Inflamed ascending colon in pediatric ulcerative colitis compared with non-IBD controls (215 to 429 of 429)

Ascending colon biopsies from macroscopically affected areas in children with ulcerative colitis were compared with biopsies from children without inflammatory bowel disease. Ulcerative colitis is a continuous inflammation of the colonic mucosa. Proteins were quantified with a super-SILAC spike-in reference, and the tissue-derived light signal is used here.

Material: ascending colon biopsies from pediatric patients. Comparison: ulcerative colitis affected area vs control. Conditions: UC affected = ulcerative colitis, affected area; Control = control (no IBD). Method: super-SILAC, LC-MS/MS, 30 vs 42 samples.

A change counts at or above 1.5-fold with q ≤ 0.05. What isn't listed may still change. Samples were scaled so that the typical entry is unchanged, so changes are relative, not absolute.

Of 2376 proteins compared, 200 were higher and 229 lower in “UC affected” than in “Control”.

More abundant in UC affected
gene_name	protein_id	fold_change	same_direction_in
TMX1	Q9H3N1	2.1x	24/26
CNN2	Q99439	2.1x	22/29
SERPINB9	P50453	2.1x	18/23
IGHV3-23	P01764	2.1x	26/30
RNASE3	P12724	2.1x	22/30
TBL2	Q9Y4P3	2.1x	22/28
CFB	P00751	2.1x	20/26
FGA	P02671	2.1x	26/30
TPT1	P13693	2.1x	26/30
DNAJC3	Q13217	2.1x	17/17
GFUS	Q13630	2.1x	21/26
PSMB9	P28065	2x	23/30
HM13	Q8TCT9	2x	26/30
TWF2	Q6IBS0	2x	14/17
CD63	P08962	2x	12/15
EVL	Q9UI08	2x	11/13
PSME2	Q9UL46	2x	28/30
GMPPA	Q96IJ6	2x	25/28
SEC61A1	P61619	2x	26/30
EIF2A	Q9BY44	2x	21/26
HSPA5	P11021	2x	28/30
SND1	Q7KZF4	2x	28/30
SRPRB	Q9Y5M8	2x	21/28
C3	P01024	2x	30/30
IGHV3-13	P01766	2x	27/30
TXNDC5	Q8NBS9	2x	30/30
CARS1	P49589	1.9x	20/25
HSP90B1	P14625	1.9x	28/30
GOSR1	O95249	1.9x	18/23
IGHA1	P01876	1.9x	27/30
PDLIM5	Q96HC4	1.9x	26/28
RRBP1	Q9P2E9	1.9x	29/30
DPYSL3	Q14195	1.9x	22/30
RPN1	P04843	1.9x	29/30
MAGT1	Q9H0U3	1.9x	22/27
TMED9	Q9BVK6	1.9x	28/30
APOA1	P02647	1.8x	25/30
ISG15	P05161	1.8x	21/27
HAT1	O14929	1.8x	17/22
FGG	P02679	1.8x	28/30
EPX	P11678	1.8x	25/30
SEC61B	P60468	1.8x	24/30
STT3A	P46977	1.8x	25/30
PABPC4	Q13310	1.8x	27/29
CKAP4	Q07065	1.8x	28/30
SUB1	P53999	1.8x	23/29
AP3S1	Q92572	1.8x	18/20
HYOU1	Q9Y4L1	1.8x	26/30
P4HB	P07237	1.7x	28/30
FBLN1	P23142	1.7x	21/30
ANXA6	P08133	1.7x	29/30
EIF4B	P23588	1.7x	27/30
PITPNB	P48739	1.7x	23/29
PDIA4	P13667	1.7x	28/30
PGD	P52209	1.7x	29/30
HLA-A	P04439	1.7x	24/30
PPIB	P23284	1.7x	25/30
RPN2	P04844	1.7x	25/30
RUFY1	Q96T51	1.7x	18/19
COTL1	Q14019	1.7x	27/30
EEF1D	P29692	1.7x	28/30
PRG2	P13727	1.7x	22/30
STT3B	Q8TCJ2	1.7x	20/25
SLC2A1	P11166	1.7x	19/21
LAP3	P28838	1.7x	27/30
GNG5	P63218	1.7x	21/23
EIF1AX	P47813	1.7x	26/30
IFI16	Q16666	1.7x	24/27
COPZ1	P61923	1.6x	25/28
LSP1	P33241	1.6x	21/27
DAD1	P61803	1.6x	27/30
S100A11	P31949	1.6x	28/30
RCN1	Q15293	1.6x	22/30
SEC22B	O75396	1.6x	28/30
GOLGA2	Q08379	1.6x	22/25
SEC13	P55735	1.6x	24/30
ACTN1	P12814	1.6x	27/30
CEACAM5	P06731	1.6x	22/30
ARCN1	P48444	1.6x	24/30
ARF4	P18085	1.6x	26/30
ARPC1B	O15143	1.6x	25/30
RANGAP1	P46060	1.5x	25/28
MAPRE1	Q15691	1.5x	20/28
VARS1	P26640	1.5x	29/30
COPA	P53621	1.5x	25/30
LRRC59	Q96AG4	1.5x	27/30
LDHA	P00338	1.5x	28/30
SERPINA1	P01009	1.5x	26/30
SERPINB1	P30740	1.5x	26/30
PSME1	Q06323	1.5x	27/30
JCHAIN	P01591	1.5x	21/30
TARS1	P26639	1.5x	24/30
APOA2	P02652	1.5x	26/30

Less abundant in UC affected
gene	accession	fold_change	same_direction_in
HADH	Q16836	2.2x	28/29
GLOD4	Q9HC38	2.2x	24/27
CLUH	I3L2B0	2.2x	16/21
CAVIN3	Q969G5	2.2x	10/13
PKP2	Q99959	2.2x	23/27
ITLN1	Q8WWA0	2.2x	20/28
HSPBP1	Q9NZL4	2.2x	12/17
THEM6	Q8WUY1	2.1x	10/13
FABP5	Q01469	2.1x	30/30
NDUFV2	P19404	2.1x	23/26
UQCRQ	O14949	2.1x	26/29
NDUFS8	O00217	2.1x	21/23
LIN7C	Q9NUP9	2.1x	27/29
CNP	P09543	2.1x	19/25
ACO2	Q99798	2.1x	30/30
QDPR	P09417	2.1x	23/27
RBM47	A0AV96	2.1x	17/23
CTSA	P10619	2.1x	24/30
CAVIN1	Q6NZI2	2.1x	20/26
TXN	P10599	2.1x	22/30
GLIPR2	Q9H4G4	2.1x	24/28
NDUFB8	O95169	2.1x	13/16
CLDN3	O15551	2.1x	15/15
ATP1A1	P05023	2x	29/30
SART3	Q15020	2x	14/18
MPST	P25325	2x	22/26
ADD1	P35611	2x	22/28
ITGA2	P17301	2x	16/21
SRI	P30626	2x	23/29
HEBP1	Q9NRV9	2x	16/20
SLIRP	Q9GZT3	2x	27/30
GATD3	P0DPI2	2x	18/22
CLPX	O76031	2x	14/19
LGALS3	P17931	2x	25/30
FAM162A	Q96A26	2x	20/22
EPHX1	P07099	2x	25/29
PRDX5	P30044	1.9x	26/30
GALM	Q96C23	1.9x	11/15
ETHE1	O95571	1.9x	24/30
ACAT1	P24752	1.9x	28/30
SLC16A1	P53985	1.9x	13/15
DCN	P07585	1.9x	25/30
POF1B	Q8WVV4	1.9x	22/28
GSTM3	P21266	1.9x	18/25
STUB1	Q9UNE7	1.9x	15/16
MTX2	O75431	1.9x	11/15
NIPSNAP1	Q9BPW8	1.9x	25/30
COX5B	P10606	1.9x	23/30
MT-CO2	P00403	1.9x	24/30
ARPC1A	Q92747	1.9x	20/23
SUCLA2	Q9P2R7	1.9x	21/27
NDUFS6	O75380	1.9x	20/24
CPVL	Q9H3G5	1.9x	19/24
ATP5MK	Q96IX5	1.9x	27/30
COX6C	P09669	1.8x	24/30
PNPO	Q9NVS9	1.8x	21/23
PEPD	P12955	1.8x	24/29
KRT20	P35900	1.8x	26/30
SDHA	P31040	1.8x	26/29
DECR1	Q16698	1.8x	22/30
ECH1	Q13011	1.8x	29/30
GOT1	P17174	1.8x	29/30
FH	P07954	1.8x	24/30
HMGN1	P05114	1.8x	18/23
PSMB6	P28072	1.8x	25/30
NDUFB9	E9PF49	1.8x	21/24
HNMT	P50135	1.8x	17/18
NIT2	Q9NQR4	1.8x	16/19
LRP1	Q07954	1.8x	16/20
TINAGL1	Q9GZM7	1.8x	13/16
PAPSS2	O95340	1.8x	19/26
COX7A2	P14406	1.8x	26/30
GUSB	P08236	1.8x	17/20
PEBP1	P30086	1.8x	27/30
NDUFA9	Q16795	1.8x	25/28
HADHA	P40939	1.8x	29/30
MARCKS	P29966	1.7x	23/30
ALDH7A1	P49419	1.7x	28/30
HADHB	P55084	1.7x	29/30
TOMM40	O96008	1.7x	23/28
CTSZ	Q9UBR2	1.7x	25/29
FLNB	O75369	1.7x	28/30
SULT1A3	P50224	1.7x	18/25
PGM1	P36871	1.7x	25/30
RETSAT	Q6NUM9	1.7x	12/17
DSP	P15924	1.7x	29/30
LRPPRC	P42704	1.7x	28/30
PCK2	Q16822	1.7x	23/28
ETFA	P13804	1.7x	27/30
CHCHD3	Q9NX63	1.7x	25/27
PPA2	Q9H2U2	1.7x	20/26
COX4I1	P13073	1.7x	25/30
UQCRC2	P22695	1.7x	29/30
RNASET2	O00584	1.7x	17/21
HEXB	P07686	1.6x	19/22
LETM1	O95202	1.6x	20/27
TPSAB1/TPSB2	Q15661	1.6x	23/30
UGP2	Q16851	1.6x	23/30
UQCRH	P07919	1.6x	25/27
CTSD	P07339	1.6x	22/30
S100A16	Q96FQ6	1.6x	21/22
SLC25A24	Q6NUK1	1.6x	21/29
PFKL	P17858	1.6x	28/30
LIMA1	Q9UHB6	1.6x	22/30
ETFB	P38117	1.6x	28/30
LSR	Q86X29	1.6x	18/23
DLAT	P10515	1.6x	23/30
JUP	P14923	1.6x	26/29
ECHS1	P30084	1.6x	24/30
SCP2	P22307	1.6x	22/30
DDAH2	O95865	1.6x	25/29
CTNND1	O60716	1.5x	27/30
IMMT	Q16891	1.5x	25/30
AKR7A2	O43488	1.5x	27/29
ACAA2	P42765	1.5x	21/29
CS	O75390	1.5x	29/30
ERLIN2	O94905	1.5x	21/28
GSTK1	Q9Y2Q3	1.5x	22/30
CAMK2D	Q13557	1.5x	24/28
COX5A	P20674	1.5x	23/30
GNB1	P62873	1.5x	24/30
IDH1	O75874	1.5x	28/30